## MDIG, Bifunctional lysine-specific demethylase and histidyl-hydroxylase in Homo sapiens [A0A6M8YHF9]

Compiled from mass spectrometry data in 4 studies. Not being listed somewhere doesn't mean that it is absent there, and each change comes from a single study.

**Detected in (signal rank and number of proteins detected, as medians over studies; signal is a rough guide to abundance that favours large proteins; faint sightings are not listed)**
EBC-1 cells — #2100 of 7100 (1 study)
AML cells — #2700 of 5700 (1 study)
T24 cells — #3900 of 5700 (1 study)

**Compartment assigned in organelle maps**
nucleus — HEK293 cells